# Plasmodium falciparum PF3D7_1219900, Ribulose-phosphate 3-epimerase

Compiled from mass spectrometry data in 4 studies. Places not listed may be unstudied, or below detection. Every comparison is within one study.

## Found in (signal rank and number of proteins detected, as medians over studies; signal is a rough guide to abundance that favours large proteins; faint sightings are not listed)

cultured cells [#490 of 4100 (1 study)]
stage V gametocytes [#640 of 2300 (1 study)]
asexual blood stage (Plasmodium falciparum with Homo sapiens) [#1600 of 5900 (1 study)]
cultured cells (Plasmodium falciparum with Homo sapiens) [#1300 of 2600 (1 study)]